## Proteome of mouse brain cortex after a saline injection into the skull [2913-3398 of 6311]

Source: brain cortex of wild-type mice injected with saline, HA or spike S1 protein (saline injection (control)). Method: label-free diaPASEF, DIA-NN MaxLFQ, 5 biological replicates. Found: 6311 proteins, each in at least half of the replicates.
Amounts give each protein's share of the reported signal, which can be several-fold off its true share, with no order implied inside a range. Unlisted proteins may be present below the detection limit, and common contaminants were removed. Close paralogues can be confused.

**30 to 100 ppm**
RIKEN cDNA 0610012G03 gene (0610012G03Rik); Acetoacetyl-CoA synthetase (Aacs); Alanine--tRNA ligase, mitochondrial (Aars2); ATP-dependent translocase ABCB1 (Abcb1a); Mitochondrial potassium channel ATP-binding subunit (Abcb8); ATP-binding cassette sub-family D member 3 (Abcd3); ATP-binding cassette sub-family F member 1 (Abcf1); ATP-binding cassette sub-family F member 2 (Abcf2); Tyrosine-protein kinase ABL2 (Abl2); Short-chain specific acyl-CoA dehydrogenase, mitochondrial (Acads); Acyl-CoA-binding domain-containing protein 5 (Acbd5).
Long-chain-fatty-acid--CoA ligase 1 (Acsl1); Acetyl-coenzyme A synthetase 2-like, mitochondrial (Acss1); Acetyl-coenzyme A synthetase, cytoplasmic (Acss2); Double-stranded RNA-specific editase 1 (Adarb1); Adenylate cyclase type 5 (Adcy5); Adenylate cyclase type 8 (Adcy8); Pituitary adenylate cyclase-activating polypeptide type I receptor (Adcyap1r1); Adhesion G protein-coupled receptor A1 (Adgra1); Adhesion G-protein coupled receptor G1 (Adgrg1); ADP-ribosylhydrolase ARH3 (Adprs); Mitochondrial inner membrane m-AAA protease component AFG3L1 (Afg3l1).
Uncharacterized protein C11orf96 homolog (Ag2); Adenosylhomocysteinase (Ahcy); Apoptosis-inducing factor 3 (Aifm3); Adherens junction-associated protein 1 (Ajap1); A-kinase anchor protein 8 (Akap8); RAC-alpha serine/threonine-protein kinase (Akt1); Alpha-1,3/1,6-mannosyltransferase ALG2 (Alg2); E3 ubiquitin-protein ligase AMFR (Amfr); Protein AMN1 homolog (Amn1); Rabankyrin-5 (Ankfy1); Ankyrin repeat and LEM domain-containing protein 2 (Ankle2).
Ankyrin repeat domain-containing protein 17 (Ankrd17); Anillin (Anln); AP-1 complex subunit mu-1 (Ap1m1); Methylthioribulose-1-phosphate dehydratase (Apip); Brefeldin A-inhibited guanine nucleotide-exchange protein 1 (Arfgef1); Rho GTPase-activating protein 25 (Arhgap25); Rho GTPase-activating protein 35 (Arhgap35); Rho GTPase-activating protein 5 (Arhgap5); ADP-ribosylation factor-like protein 2-binding protein (Arl2bp); ADP-ribosylation factor-like protein 6-interacting protein 1 (Arl6ip1); Arpin (Arpin).
Activating signal cointegrator 1 complex subunit 3 (Ascc3); Asparagine synthetase [glutamine-hydrolyzing] (Asns); Argininosuccinate synthase (Ass1); Astrotactin-2 (Astn2); Cyclic AMP-dependent transcription factor ATF-2 (Atf2); All-trans retinoic acid-induced differentiation factor (Atraid); Bcl2-associated agonist of cell death (Bad); BAG family molecular chaperone regulator 5 (Bag5); Pre-mRNA-splicing factor SPF27 (Bcas2); BCAS3 microtubule associated cell migration factor (Bcas3); 2-oxoisovalerate dehydrogenase subunit alpha, mitochondrial (Bckdha).
Mitochondrial chaperone BCS1 (Bcs1l); Protein bicaudal D homolog 2 (Bicd2); Dual E2 ubiquitin-conjugating enzyme/E3 ubiquitin-protein ligase BIRC6 (Birc6); BolA-like protein 3 (Bola3); BLOC-1-related complex subunit 5 (Borcs5); BMP/retinoic acid-inducible neural-specific protein 2 (Brinp2); Guided entry of tail-anchored proteins factor CAMLG (Camlg); Cystathionine beta-synthase (Cbs); Chromobox protein homolog 1 (Cbx1); Cell division cycle and apoptosis regulator protein 1 (Ccar1); Coiled-coil domain-containing protein 127 (Ccdc127).
Coiled-coil domain-containing protein 85C (Ccdc85c); Coiled-coil domain-containing protein 91 (Ccdc91); CD44 antigen (Cd44); Cadherin 18 (Cdh18); Cadherin-7 (Cdh7); Cadherin-8 (Cdh8); Cyclin-dependent kinase 5 activator 2 (Cdk5r2); CDKN2A-interacting protein (Cdkn2aip); Choline/ethanolaminephosphotransferase 1 (Cept1); Secretogranin-1 (Chgb); Charged multivesicular body protein 1B2 (Chmp1b2).
Charged multivesicular body protein 2a (Chmp2a); Probable cytosolic iron-sulfur protein assembly protein CIAO1 (Ciao1); Protein capicua homolog (Cic); Creatine kinase M-type (Ckm); N-acylneuraminate cytidylyltransferase (Cmas); Cx9C motif-containing protein 4 (Cmc4); Metal transporter CNNM1 (Cnnm1); Protein canopy homolog 4 (Cnpy4); Contactin-3 (Cntn3); Protein cordon-bleu (Cobl); Collagen alpha-1(XXV) chain (Col25a1).
Collagen alpha-1(VI) chain (Col6a1); COMM domain-containing protein 1 (Commd1); Coatomer subunit epsilon (Cope); Cytochrome c oxidase assembly protein COX20, mitochondrial (Cox20); Cytoplasmic polyadenylation element-binding protein 2 (Cpeb2); Chondroitin sulfate proteoglycan 4 (Cspg4); Cystatin-B (Cstb); Cleavage stimulation factor subunit 2 (Cstf2/Cstf2t); CTP synthase 1 (Ctps1); Protein CUSTOS (Custos); Coxsackievirus and adenovirus receptor homolog (Cxadr).
Ubiquitin carboxyl-terminal hydrolase CYLD (Cyld); Cytohesin-1 (Cyth1); Cytohesin-3 (Cyth3); D-2-hydroxyglutarate dehydrogenase, mitochondrial (D2hgdh); Disheveled-associated activator of morphogenesis 2 (Daam2); Dolichyl-diphosphooligosaccharide--protein glycosyltransferase subunit DAD1 (Dad1); Diacylglycerol lipase-beta (Daglb); Dynactin subunit 4 (Dctn4); Triacylglycerol hydrolase DDHD2 (Ddhd2); Probable ATP-dependent RNA helicase DDX47 (Ddx47); DENN domain-containing protein 1A (Dennd1a).
Desmin (Des); ATP-dependent RNA helicase DHX15 (Dhx15); Protein diaphanous homolog 1 (Diaph1); Dixin (Dixdc1); Zinc finger protein ubi-d4 (Dpf2); Dual specificity tyrosine-phosphorylation-regulated kinase 1A (Dyrk1a); Ethylmalonyl-CoA decarboxylase (Echdc1); 116 kDa U5 small nuclear ribonucleoprotein component (Eftud2); Epidermal growth factor receptor (Egfr); Translation initiation factor eIF2B subunit epsilon (Eif2b5); Eukaryotic translation initiation factor 3 subunit E (Eif3e).
Eukaryotic translation initiation factor 3 subunit H (Eif3h); Eukaryotic translation initiation factor 3 subunit K (Eif3k); ER membrane protein complex subunit 10 (Emc10); ER membrane protein complex subunit 4 (Emc4); Endoplasmic reticulum membrane protein complex subunit 7 (Emc7); Ectonucleoside triphosphate diphosphohydrolase 2 (Entpd2); Ephrin type-A receptor 4 (Epha4); Epoxide hydrolase 1 (Ephx1); Bifunctional epoxide hydrolase 2 (Ephx2); Epidermal growth factor receptor kinase substrate 8 (Eps8); Endoplasmic reticulum-Golgi intermediate compartment protein 1 (Ergic1).
Erlin-2 (Erlin2); Endoplasmic reticulum metallopeptidase 1 (Ermp1); S-formylglutathione hydrolase (Esd); Exocyst complex component 6 (Exoc6); Family with sequence similarity 171, member A1 (Fam171a1); Protein FAM234A (Fam234a); Leucine repeat adapter protein 25 (Fam89b); F-box/LRR-repeat protein 15 (Fbxl15); IgG receptor FcRn large subunit p51 (Fcgrt); FERRY endosomal RAB5 effector complex subunit 3 (Ferry3); Four and a half LIM domains protein 1 (Fhl1).
Pre-mRNA 3'-end-processing factor FIP1 (Fip1l1); FK506-binding protein 15 (Fkbp15); Leucine-rich repeat transmembrane protein FLRT2 (Flrt2); FSD1-like protein (Fsd1l); Gamma-aminobutyric acid receptor subunit beta-1 (Gabrb1/Gabrb3/Gabrb2); Gamma-aminobutyric acid receptor subunit beta-3 (Gabrb3); Gamma-aminobutyric acid receptor subunit gamma-2 (Gabrg2); Large ribosomal subunit protein mL64 (Gadd45gip1); Transcriptional repressor p66-beta (Gatad2b); Glutamate--cysteine ligase catalytic subunit (Gclc); Glycerophosphodiester phosphodiesterase 1 (Gde1).
Glucose-fructose oxidoreductase domain-containing protein 1 (Gfod1); Glutamine--fructose-6-phosphate aminotransferase [isomerizing] 1 (Gfpt1); GRB10-interacting GYF protein 1 (Gigyf1); ARF GTPase-activating protein GIT2 (Git2); Glucocorticoid-induced transcript 1 protein (Glcci1); Glycine dehydrogenase (decarboxylating), mitochondrial (Gldc); Predicted gene, 56451 (Gm56451); GDP-mannose 4,6 dehydratase (Gmds); Golgin subfamily A member 4 (Golga4); Golgin subfamily A member 5 (Golga5); Golgin subfamily A member 7 (Golga7).
G-protein coupled receptor-associated sorting protein 1 (Gprasp1); COP9 signalosome complex subunit 1 (Gps1); Protein Aster-B (Gramd1b); Glutamate receptor 4 (Gria4); Metabotropic glutamate receptor 8 (Grm8); Eukaryotic peptide chain release factor GTP-binding subunit ERF3B (Gspt2/Gspt1); General transcription factor II-I (Gtf2i); Guanylate cyclase soluble subunit alpha-1 (Gucy1a1); Potassium/sodium hyperpolarization-activated cyclic nucleotide-gated channel 2 (Hcn2); Histone deacetylase 5 (Hdac5); E3 ubiquitin-protein ligase HECTD3 (Hectd3).
E3 ubiquitin-protein ligase HECW1 (Hecw1); Methyltransferase HEMK2 (Hemk2); Adenosine 5'-monophosphoramidase HINT3 (Hint3); Heat shock 70 kDa protein 14 (Hspa14); 17S U2 SnRNP complex component HTATSF1 (Htatsf1); Serine protease HTRA1 (Htra1); Intraflagellar transport protein 46 homolog (Ift46); Protein turtle homolog B (Igsf9b); NF-kappa-B essential modulator (Ikbkg); Inosine-5'-monophosphate dehydrogenase 2 (Impdh2); Insulin receptor substrate 2 (Irs2).
Iron-sulfur cluster assembly 1 homolog, mitochondrial (Isca1); Integrin alpha-1 (Itga1); Integrin alpha-3 (Itga3); Isovaleryl-CoA dehydrogenase, mitochondrial (Ivd); Junction-mediating and -regulatory protein (Jmy); Lysine--tRNA ligase (Kars1); Kazrin (Kazn); Potassium voltage-gated channel subfamily B member 2 (Kcnb2); Voltage-gated potassium channel KCNC4 (Kcnc4); A-type voltage-gated potassium channel KCND2 (Kcnd2); A-type voltage-gated potassium channel KCND3 (Kcnd3).
A-type potassium channel modulatory protein KCNIP2 (Kcnip2); Calsenilin (Kcnip3); ATP-sensitive inward rectifier potassium channel 10 (Kcnj10); G protein-activated inward rectifier potassium channel 1 (Kcnj3); BTB/POZ domain-containing protein KCTD8 (Kctd8); Kinesin-like protein KIF16B (Kif16b); Kinase suppressor of Ras 1 (Ksr1); La-related protein 6 (Larp6); LIM domain-containing protein 2 (Limd2); Lethal(2) giant larvae protein homolog 1 (Llgl1); Leucine-rich repeat and fibronectin type-III domain-containing protein 2 (Lrfn2).
Low-density lipoprotein receptor-related protein 11 (Lrp11); Leucine-rich repeat-containing protein 20 (Lrrc20); Leucine-rich repeat-containing protein 40 (Lrrc40); Gm88 protein (Lrrc73); Leucine-rich repeat-containing protein 75A (Lrrc75a); U6 snRNA-associated Sm-like protein LSm8 (Lsm8); Putative RNA-binding protein Luc7-like 1 (Luc7l); Lysosomal-trafficking regulator (Lyst); Leucine zipper transcription factor-like protein 1 (Lztfl1); Mitotic spindle assembly checkpoint protein MAD1 (Mad1l1); Melanoma-associated antigen E1 (Magee1).
m-AAA protease-interacting protein 1, mitochondrial (Maip1); Amine oxidase [flavin-containing] B (Maob); Dual specificity mitogen-activated protein kinase kinase 6 (Map2k6); Mitogen-activated protein kinase 10 (Mapk10); Mitogen-activated protein kinase 9 (Mapk9); MAP/microtubule affinity-regulating kinase 4 (Mark4); Methionine--tRNA ligase, cytoplasmic (Mars1); Microtubule-associated serine/threonine-protein kinase 1 (Mast1); S-adenosylmethionine synthase isoform type-2 (Mat2a); Methyl-CpG-binding domain protein 3 (Mbd3); Methylcrotonoyl-CoA carboxylase subunit alpha, mitochondrial (Mccc1).
Midasin (Mdn1); Tyrosine-protein kinase Mer (Mertk); Methionine aminopeptidase 2 (Metap2); Calcium uptake protein 1, mitochondrial (Micu1); Calcium uptake protein 3, mitochondrial (Micu3); Mid1-interacting protein 1 (Mid1ip1); E3 ubiquitin-protein ligase makorin-2 (Mkrn2); Malectin (Mlec); Large ribosomal subunit protein mL40 (Mrpl40); Large ribosomal subunit protein mL41 (Mrpl41); Large ribosomal subunit protein mL46 (Mrpl46).
Large ribosomal subunit protein mL49 (Mrpl49); Large ribosomal subunit protein mL50 (Mrpl50); Small ribosomal subunit protein mS23 (Mrps23); Small ribosomal subunit protein mS27 (Mrps27); Small ribosomal subunit protein uS9m (Mrps9); RNA-binding protein Musashi homolog 2 (Msi2); Myotubularin-related protein 12 (Mtmr12); Mitochondrial transcription rescue factor 1 (Mtres1); Maturin (Mturn); Multivesicular body subunit 12B (Mvb12b); Myeloid-associated differentiation marker (Myadm).
Myb-binding protein 1A (Mybbp1a); c-Myc-binding protein (Mycbp); Unconventional myosin-Ib (Myo1b); N-acylethanolamine-hydrolyzing acid amidase (Naaa); NAC-alpha domain-containing protein 1 (Nacad); Neuron navigator 1 (Nav1); NADH dehydrogenase [ubiquinone] 1 alpha subcomplex subunit 11 (Ndufa11); NADH dehydrogenase [ubiquinone] 1 alpha subcomplex assembly factor 3 (Ndufaf3); Negative elongation factor B (Nelfb); NHS-like protein 2 (Nhsl2); NHS-like protein 3 (Nhsl3).
Protein Niban 2 (Niban2); NIF3-like protein 1 (Nif3l1); Neuroligin 4-like (Nlgn4l); Neurolysin, mitochondrial (Nln); BOS complex subunit NOMO1 (Nomo1); Nucleolar protein 56 (Nop56); Nitric oxide synthase-interacting protein (Nosip); RNA-binding protein Nova-1 (Nova1); Nuclear receptor-binding factor 2 (Nrbf2); Nardilysin (Nrdc); Diphosphoinositol polyphosphate phosphohydrolase 2 (Nudt4).
Nuclear RNA export factor 1 (Nxf1); ORC ubiquitin ligase 1 (Obi1); Inositol polyphosphate 5-phosphatase OCRL (Ocrl); Deubiquitinase OTUD6B (Otud6b); Oxidoreductase-like domain-containing protein 1 (Oxld1); Serine/threonine-protein kinase PAK 6 (Pak6); Protein PALS1 (Pals1); Poly [ADP-ribose] polymerase 1 (Parp1); Pterin-4-alpha-carbinolamine dehydratase (Pcbd1); Protocadherin-19 (Pcdh19); Protocadherin alpha C2 (Pcdhac2).
Neuroendocrine convertase 2 (Pcsk2); Choline-phosphate cytidylyltransferase A (Pcyt1a); Choline-phosphate cytidylyltransferase B (Pcyt1b); Ethanolamine-phosphate cytidylyltransferase (Pcyt2); Phosducin-like protein (Pdcl); PDZ and LIM domain protein 4 (Pdlim4); Sister chromatid cohesion protein PDS5 homolog B (Pds5b); Xaa-Pro dipeptidase (Pepd); Phosphoribosylformylglycinamidine synthase (Pfas); 6-phosphogluconate dehydrogenase, decarboxylating (Pgd); PH-interacting protein (Phip).
Phosphorylase b kinase regulatory subunit alpha, skeletal muscle isoform (Phka1); Phosphoethanolamine/phosphocholine phosphatase (Phospho1); PRKCA-binding protein (Pick1); PITH domain-containing protein 1 (Pithd1); Cytoplasmic phosphatidylinositol transfer protein 1 (Pitpnc1); Phospholipase A-2-activating protein (Plaa); 1-phosphatidylinositol 4,5-bisphosphate phosphodiesterase beta-3 (Plcb3); Perilipin-3 (Plin3); Phospholipid scramblase 3 (Plscr3); Plexin-A2 (Plxna2); Plexin-B2 (Plxnb2).
Pro-MCH (Pmch); Mitochondrial-processing peptidase subunit alpha (Pmpca); Mitochondrial-processing peptidase subunit beta (Pmpcb); Purine nucleoside phosphorylase (Pnp); Protein O-glucosyltransferase 1 (Poglut1); DNA-directed RNA polymerases I and III subunit RPAC1 (Polr1c); DNA-directed RNA polymerase II subunit RPB4 (Polr2d); Nuclear envelope pore membrane protein POM 121 (Pom121); Ppfia1 protein (Ppfia1); Protein phosphatase 1F (Ppm1f); Serine/threonine-protein phosphatase 6 catalytic subunit (Ppp6c).
Guanine nucleotide-exchange factor SEC12 (Preb); Prolyl endopeptidase (Prep); 5'-AMP-activated protein kinase subunit beta-2 (Prkab2); Proline dehydrogenase 1, mitochondrial (Prodh); Pre-mRNA-processing factor 6 (Prpf6); Phosphoribosyl pyrophosphate synthase-associated protein 1 (Prpsap1); Phosphoribosyl pyrophosphate synthase-associated protein 2 (Prpsap2); Proline-rich 36 (Prr36); Protein PRRC2A (Prrc2a); Protein PRRC2B (Prrc2b); PH and SEC7 domain-containing protein 2 (Psd2).
Proteasome subunit alpha type-6 (Psma6); Proteasome subunit beta type-4 (Psmb4); Proteasome subunit beta type-5 (Psmb5); Proteasome subunit beta type-6 (Psmb6); 26S proteasome non-ATPase regulatory subunit 14 (Psmd14); Proteasome inhibitor PI31 subunit (Psmf1); Polypyrimidine tract-binding protein 2 (Ptbp2); Prostaglandin-H2 D-isomerase (Ptgds); Pregnancy zone protein (Pzp); UPF0690 protein C1orf52 homolog (Q9CWU4); Ras-related protein Rab-27B (Rab27b).
Ras-related protein Rab-8B (Rab8b); Geranylgeranyl transferase type-2 subunit alpha (Rabggta); RalA-binding protein 1 (Ralbp1); Ral GTPase-activating protein subunit alpha-1 (Ralgapa1); Ral GTPase-activating protein subunit beta (Ralgapb); E3 SUMO-protein ligase RanBP2 (Ranbp2); Ras-related protein Rap-2c (Rap2c); Ras GTPase-activating protein 3 (Rasa3); Rabenosyn-5 (Rbsn); Chaperone Ric-8A (Ric8a); Ras and Rab interactor 1 (Rin1).
E3 ubiquitin-protein ligase RNF216 (Rnf216); E3 ubiquitin-protein ligase Rnf220 (Rnf220); Rho-associated protein kinase 1 (Rock1); Large ribosomal subunit protein uL3 (Rpl3); Large ribosomal subunit protein eL42 (Rpl36a); Regulation of nuclear pre-mRNA domain-containing protein 1B (Rprd1b); Ras-related GTP-binding protein C (Rragc); Remodeling and spacing factor 1 (Rsf1); RUN and FYVE domain-containing protein 1 (Rufy1); RuvB-like 2 (Ruvbl2); RWD domain-containing protein 4 (Rwdd4).
Store-operated calcium entry-associated regulatory factor (Saraf); Spliceosome associated factor 3, U4/U6 recycling protein (Sart3); SAM and SH3 domain-containing protein 1 (Sash1); Sodium channel protein type 8 subunit alpha (Scn8a); Protein SCO2 homolog, mitochondrial (Sco2); Protein scribble homolog (Scrib); SCY1-like protein 2 (Scyl2); Syndecan-3 (Sdc3); 45 kDa calcium-binding protein (Sdf4); Succinate dehydrogenase assembly factor 2, mitochondrial (Sdhaf2); Succinate dehydrogenase cytochrome b560 subunit, mitochondrial (Sdhc).
Protein transport protein Sec16A (Sec16a); Protein transport protein Sec23A (Sec23a); Protein adenylyltransferase SelO, mitochondrial (Selenoo); Leukocyte elastase inhibitor A (Serpinb1a); Splicing factor 3A subunit 2 (Sf3a2); Splicing factor 3B subunit 3 (Sf3b3); Splicing factor 3B subunit 5 (Sf3b5); SH2B adapter protein 1 (Sh2b1); Serine hydroxymethyltransferase, mitochondrial (Shmt2); Mitochondrial uncoupling protein 4 (Slc25a27); Long-chain fatty acid transport protein 5 (Slc27a5).
Proton-coupled zinc antiporter SLC30A9, mitochondrial (Slc30a9); Sodium-coupled neutral amino acid transporter 3 (Slc38a3); Choline transporter-like protein 1 (Slc44a1); Anion exchange protein 3 (Slc4a3); Large neutral amino acids transporter small subunit 2 (Slc7a8); SLIT and NTRK-like protein 1 (Slitrk1); WD40 repeat-containing protein SMU1 (Smu1); SNARE-associated protein Snapin (Snapin); Staphylococcal nuclease domain-containing protein 1 (Snd1); SNF-related serine/threonine-protein kinase (Snrk); U5 small nuclear ribonucleoprotein 40 kDa protein (Snrnp40).
Sorting nexin-16 (Snx16); Sorting nexin-6 (Snx6); Sorting nexin-7 (Snx7); VPS10 domain-containing receptor SorCS2 (Sorcs2); Sperm-associated antigen 7 (Spag7); SPARC (Sparc); Spermatogenesis-associated protein 2-like protein (Spata2l); Signal peptidase complex subunit 2 (Spcs2); SPRY domain-containing protein 7 (Spryd7); Sequestosome-1 (Sqstm1); Serine/arginine repetitive matrix protein 1 (Srrm1).
Serine and arginine-rich-splicing factor 11 (Srsf11); Serine/arginine-rich splicing factor 6 (Srsf6); Single-stranded DNA-binding protein 2 (Ssbp2/Ssbp3); Protein phosphatase Slingshot homolog 2 (Ssh2); RNA polymerase II subunit A C-terminal domain phosphatase SSU72 (Ssu72); Signal transducer and activator of transcription 1 (Stat1); Stromal interaction molecule 2 (Stim2); Serine/threonine-protein kinase 24 (Stk24); Striatin-interacting protein 1 (Strip1); Dolichyl-diphosphooligosaccharide--protein glycosyltransferase subunit STT3B (Stt3b); Syntaxin-17 (Stx17).
Syntaxin-4 (Stx4); Sulfotransferase 4A1 (Sult4a1); Synapse differentiation-inducing gene protein 1 (Syndig1); Transcription initiation factor TFIID subunit 9B (Taf9b); TBC1 domain family member 10B (Tbc1d10b); TBC1 domain family member 24 (Tbc1d24); Transcription factor 20 (Tcf20); Transferrin receptor protein 1 (Tfrc); Trans-Golgi network integral membrane protein 1 (Tgoln1/Tgoln2); Cytotoxic granule associated RNA binding protein TIA1 (Tia1); Nucleolysin TIAR (Tial1).
Transmembrane and coiled-coil domains protein 2 (Tmcc2); Tropomodulin-3 (Tmod3); Tumor necrosis factor receptor superfamily member 21 (Tnfrsf21); TNFAIP3-interacting protein 1 (Tnip1); Tensin-1 (Tns1); TRAF-type zinc finger domain-containing protein 1 (Trafd1); Trafficking protein particle complex subunit 1 (Trappc1); Trafficking protein particle complex subunit 13 (Trappc13); Trafficking protein particle complex subunit 5 (Trappc5); Trafficking protein particle complex subunit 9 (Trappc9); Thyroid hormone receptor interactor 11 (Trip11).
E3 ubiquitin-protein ligase TRIP12 (Trip12); Elongation factor Ts, mitochondrial (Tsfm); Tetraspanin-9 (Tspan9); Tetratricopeptide repeat protein 19, mitochondrial (Ttc19); E3 ubiquitin-protein ligase TTC3 (Ttc3); Tubulin--tyrosine ligase-like protein 12 (Ttll12); Alpha-taxilin (Txlna); U2 snRNP-associated SURP motif-containing protein (U2surp); UDP-N-acetylhexosamine pyrophosphorylase-like protein 1 (Uap1l1); NEDD8-activating enzyme E1 catalytic subunit (Uba3); Ubiquitin-associated protein 1 (Ubap1).
Ubiquitin-conjugating enzyme E2 H (Ube2h); Ubiquitin-conjugating enzyme E2 K (Ube2k); Ubiquitin-conjugating enzyme E2 R2 (Ube2r2); Ubiquitin domain-containing protein UBFD1 (Ubfd1); Ubiquitin-fold modifier-conjugating enzyme 1 (Ufc1); UDP-glucose:glycoprotein glucosyltransferase 1 (Uggt1); Cytochrome b-c1 complex subunit 10 (Uqcr11); Vesicle transport protein USE1 (Use1); Ubiquitin carboxyl-terminal hydrolase 11 (Usp11); Ubiquitin-specific peptidase 31 (Usp31); Ubiquitin carboxyl-terminal hydrolase 46 (Usp46).
Ubiquitin carboxyl-terminal hydrolase 8 (Usp8); Intermembrane lipid transfer protein VPS13C (Vps13c); Vacuolar protein sorting-associated protein 18 homolog (Vps18); Vacuolar protein-sorting-associated protein 25 (Vps25); Vacuolar protein sorting-associated protein 26B (Vps26b); Vacuolar protein sorting-associated protein 29 (Vps29); VPS35 endosomal protein-sorting factor-like (Vps35l); Vacuolar protein sorting-associated protein 52 homolog (Vps52); VPS9 domain-containing protein 1 (Vps9d1); von Willebrand factor A domain-containing protein 5A (Vwa5a); WASH complex subunit 5 (Washc5).
WD repeat and FYVE domain-containing protein 3 (Wdfy3); WD repeat-containing protein 44 (Wdr44); WW domain-containing oxidoreductase (Wwox); Xaa-Pro aminopeptidase 1 (Xpnpep1); Exportin-1 (Xpo1); Exportin-5 (Xpo5); YTH domain-containing protein 1 (Ythdc1); YTH domain-containing family protein 3 (Ythdf3); Zinc finger CCHC domain-containing protein 17 (Zcchc17); Protein zer-1 homolog (Zer1); Zinc finger protein-like 1 (Zfpl1).
NFX1-type zinc finger-containing protein 1 (Znfx1); Zinc finger protein ZPR1 (Zpr1).